## Intracellular metabolites of human BT-474 breast cancer cells after 24 h of 20 µM rotenone

BT-474 human breast cancer cells grown in RPMI-1640 with dialyzed serum were exposed to 20 µM rotenone or DMSO vehicle for 24 hours. Their polar metabolites were then measured by targeted HILIC mass spectrometry. Rotenone is a classic inhibitor of mitochondrial respiratory Complex I, which oxidizes NADH to NAD+. Blocking it raises the cell's NADH/NAD+ ratio and restricts the TCA cycle.

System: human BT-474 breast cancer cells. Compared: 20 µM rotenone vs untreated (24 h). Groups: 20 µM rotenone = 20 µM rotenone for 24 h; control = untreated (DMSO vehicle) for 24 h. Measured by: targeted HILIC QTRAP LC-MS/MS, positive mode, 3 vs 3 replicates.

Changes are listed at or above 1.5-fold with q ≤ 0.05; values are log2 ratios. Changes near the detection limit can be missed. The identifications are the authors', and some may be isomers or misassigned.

Of 36 compounds tested, 13 were higher and 4 lower in “20 µM rotenone” than in “control”.

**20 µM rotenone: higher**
molecule	log2 ratio	replicates agreeing	q
Lysine	+2.4	3/3	8e-05
Citrulline	+1.8	3/3	8e-05
NADH	+1.5	3/3	0.0004
Threonine	+1.3	3/3	0.0002
Valine	+1.2	3/3	0.0001
Histidine	+1.2	3/3	0.0002
Leucine	+1.1	3/3	0.0004
Tryptophan	+1.0	3/3	0.0003
Cysteine	+1.0	3/3	0.01
Isoleucine	+1.0	3/3	0.0004
Tyrosine	+0.9	3/3	0.0008
Glutamine	+0.7	3/3	0.001
Methionine	+0.6	3/3	0.001

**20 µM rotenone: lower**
metabolite	log2 ratio	replicates agreeing	q
Malonyl-CoA	-2.0	3/3	0.0003
Myristoyl-CoA	-0.9	3/3	0.003
NAD+	-0.7	3/3	0.0004
Pantothenic acid	-0.7	3/3	0.0004

NADH rises and NAD+ falls, the expected redox signature of Complex I inhibition. Many essential amino acids, including lysine, threonine, valine, histidine, leucine and tryptophan, are higher, consistent with slowed growth and protein synthesis. Malonyl-CoA, the substrate of fatty acid synthesis, is lower.